Title: ZMO1063 – Phage shock protein A, PspA in Zymomonas mobilis

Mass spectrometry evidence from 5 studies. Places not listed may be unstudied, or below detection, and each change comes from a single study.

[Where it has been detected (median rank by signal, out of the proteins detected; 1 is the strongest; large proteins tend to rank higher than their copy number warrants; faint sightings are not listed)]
- cultured cells — no. 700 of 1500 (5 studies, 580 to 980)

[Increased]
- cell pellets of Zymomonas mobilis ZM4 expressing Caulobacter crescentus glycosyl hydrolase GH3; cellobiose-adapted growth vs glucose growth: 5.5-fold (n=3)
- extracellular fraction (culture supernatant) of Zymomonas mobilis ZM4 expressing Caulobacter crescentus glycosyl hydrolase GH3; cellobiose-adapted growth vs glucose growth: 5-fold (n=3)
- extracellular fraction (culture supernatant) of Zymomonas mobilis ZM4 expressing Caulobacter crescentus glycosyl hydrolase GH3; sucrose-adapted growth vs glucose growth: 1.5-fold (n=3)
- Zymomonas mobilis ZM4 cells grown in rich medium with glucose; aerobic vs anaerobic growth, rich medium, growth phase: 2.1-fold (n=3)
- Zymomonas mobilis ZM4 cells grown in rich medium with glucose; aerobic vs anaerobic growth, rich medium, stationary phase: 2.5-fold (n=3)
- anaerobic minimal-medium cultures of Zymomonas mobilis ZM4 grown on glucose; 6 h vs first sample during ammonium-limited shift to N2 fixation: 1.7-fold (n=3)
- Zymomonas mobilis ZM4 cultures grown anaerobically; 0.6 M ethanol vs untreated minimal medium: 1.6-fold (n=3)
- Zymomonas mobilis ZM4 cultures grown anaerobically; 0.8 M ethanol vs untreated minimal medium: 1.6-fold (n=3)
- Zymomonas mobilis ZM4 cultures grown anaerobically; 0.1 M isobutanol vs untreated minimal medium: 2-fold (n=4)
- Zymomonas mobilis ZM4 cultures grown anaerobically; 0.15 M isobutanol vs untreated minimal medium: 5.3-fold (n=4)